## HexCer 40:1;O3

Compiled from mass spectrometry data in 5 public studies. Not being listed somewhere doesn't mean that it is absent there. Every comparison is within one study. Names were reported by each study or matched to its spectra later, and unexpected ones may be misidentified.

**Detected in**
- brain (Mesocricetus auratus) [1 study]
- adrenal gland (Mus musculus) [1 study]
- eye (Mus musculus) [1 study]
- feces (Mus musculus) [1 study]
- kidney (Mus musculus) [1 study]
- small intestine (Mus musculus) [1 study]
- hippocampus (Rattus norvegicus) [1 study]
- kidney (Rattus norvegicus) [1 study]
- optic chiasm (Xenopus laevis) [1 study]

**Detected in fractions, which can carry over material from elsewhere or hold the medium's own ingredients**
- skeletal muscle, mitochondria (Mus musculus) [1 study]